Title: TPSAB1 (Tryptase alpha/beta-1), Homo sapiens

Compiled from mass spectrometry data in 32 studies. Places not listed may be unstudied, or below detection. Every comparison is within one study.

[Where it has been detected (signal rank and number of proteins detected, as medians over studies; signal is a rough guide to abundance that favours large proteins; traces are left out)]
* urinary bladder	no. 97 of 4600 (1 study)
* anus	no. 190 of 2600 (1 study)
* tonsil	no. 220 of 2200 (1 study)
* prostate	no. 210 of 1600 (2 studies, 150 to 260)
* uterosacral ligament	no. 180 of 870 (1 study)
* melanoma	no. 570 of 7300 (1 study)
* thoracic aorta	no. 550 of 6800 (1 study)
* nasal mucosa	no. 450 of 4000 (1 study)
* pancreas	no. 460 of 4200 (2 studies, 330 to 590)
* intestine	no. 410 of 2600 (1 study)
* bile duct	no. 450 of 2800 (2 studies, 81 to 810)
* seminal vesicle	no. 420 of 1800 (1 study)
* pancreatic stroma	no. 440 of 2000 (1 study)
* exocrine pancreas parenchyma	no. 500 of 2500 (1 study)
* appendix	no. 490 of 2000 (1 study)
* lymph node perfusate	no. 520 of 1500 (1 study)
* infrarenal aorta	no. 710 of 2300 (1 study)
* lymph node	no. 680 of 2000 (1 study)
* breast	no. 1400 of 5900 (1 study)
* left ventricle myocardium	no. 560 of 800 (1 study)
* sonicate fluid	no. 1100 of 2700 (1 study)
* thyroid	no. 970 of 1900 (1 study)
* endometrium	no. 1700 of 4000 (1 study)
* KBM-7 cells	no. 2300 of 7500 (1 study)
* heart	no. 1300 of 2000 (1 study)
* Burkitt lymphoma tumor	no. 2200 of 4900 (1 study)
* tumor	no. 2700 of 6200 (1 study)
* U1 cells (Homo sapiens with Human immunodeficiency virus 1)	no. 3000 of 6400 (1 study)
* U937 cells	no. 3200 of 5400 (2 studies, 2600 to 3900)

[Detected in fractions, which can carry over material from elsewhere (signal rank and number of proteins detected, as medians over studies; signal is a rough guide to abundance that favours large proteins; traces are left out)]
* lung, insoluble fraction	no. 35 of 1400 (1 study)
* lung, soluble fraction	no. 52 of 2300 (1 study)
* dermis, salt-extractable matrix	no. 32 of 640 (1 study)
* dermis, guanidine-extractable matrix	no. 23 of 140 (1 study)
* palmar fascia, decellularized extracellular matrix	no. 68 of 430 (1 study)

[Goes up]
* esophageal biopsies from humans | Barrett's esophagus vs normal esophagus | 5.6-fold (n=5)
* infrarenal abdominal aorta tissue from human adults | aneurysm tissue without thrombus vs control aorta | 2-fold (n=5)
* formalin-fixed paraffin-embedded kidney explant tissue from humans | diabetic kidney disease vs non-diseased kidney | 2.1-fold (n=5)
* human U1 promonocytic cells latently infected with HIV-1 | DON vs untreated | 1.8-fold (n=3)
* human U1 promonocytic cells latently infected with HIV-1 | DON plus prostratin vs untreated | 2-fold (n=3)
* human U937 promonocytic cells | prostratin vs untreated | 2.5-fold (n=3)
* human U937 promonocytic cells | DON vs untreated | 1.3-fold (n=3)
* human U937 promonocytic cells | DON plus prostratin vs untreated | 2.5-fold (n=3)

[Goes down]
* microdissected parenchymal regions of pancreas from pancreatic ductal adenocarcinoma patients | neoplastic parenchyma vs histologically healthy acinar parenchyma | 2.2-fold (n=9)
* early-stage non-small cell lung cancer tumours | large cell carcinoma vs adenocarcinoma | 1.6-fold (n=22)
* full-thickness skin biopsies from leg wounds of healthy older adults | 2 days after wounding vs 1 day after wounding | 1.7-fold (n=14)
* full-thickness skin biopsies from leg wounds of healthy older adults | 7 days after wounding vs 1 day after wounding | 2.5-fold (n=14)
* uterine fibroid tissue from women undergoing surgery vs uterine myometrium tissue from women undergoing surgery for uterine fibroids | fibroid vs myometrium | 1.5-fold (n=39)